# ND5 (NADH-ubiquinone oxidoreductase chain 5), Canis lupus [Q49RC1]

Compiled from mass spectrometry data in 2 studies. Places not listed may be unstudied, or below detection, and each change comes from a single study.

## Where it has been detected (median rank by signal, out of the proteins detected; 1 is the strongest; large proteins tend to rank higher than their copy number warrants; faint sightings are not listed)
endothelial colony-forming cells	#3700 of 7200 (1 study)

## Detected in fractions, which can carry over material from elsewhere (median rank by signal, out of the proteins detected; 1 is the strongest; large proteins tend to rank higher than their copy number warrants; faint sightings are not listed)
cecum, mucus	#680 of 2700 (1 study)
distal colon, mucus	#890 of 3600 (1 study)
duodenum, mucus	#870 of 3300 (1 study)
proximal colon, mucus	#920 of 3200 (1 study)